Arabidopsis thaliana At3g02490 (Pentatricopeptide repeat-containing protein At3g02490, mitochondrial)

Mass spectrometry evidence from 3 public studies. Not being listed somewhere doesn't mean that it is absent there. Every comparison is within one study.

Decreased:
Cvi-0 vs Col-0, imbibed seeds, monosomal fraction, in seeds of Arabidopsis thaliana accession Cvi-0 vs seeds of Arabidopsis thaliana accession Col-0: 3-fold (n=3)
nitrogen starvation vs control with nitrogen, in atg7 knockout, in Arabidopsis thaliana plants: 2.9-fold (n=4)

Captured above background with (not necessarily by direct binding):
mtIF3-HA pull-down vs wild-type control pull-down, in anti-HA pull-downs from mitochondria purified from Arabidopsis thaliana: quantified only in mtIF3-HA (n=2)